Photosystem II protein D1 (psbA), Glycine max [P02957]

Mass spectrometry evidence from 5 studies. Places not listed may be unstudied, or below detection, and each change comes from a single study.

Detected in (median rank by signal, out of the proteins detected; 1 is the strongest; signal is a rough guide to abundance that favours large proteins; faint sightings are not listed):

• leaf	rank 82 of 1800 (4 studies, 28 to 88)
• leaf (Glycine max with Tetranychus urticae)	rank 170 of 840 (1 study)
• root	rank 1000 of 5500 (1 study)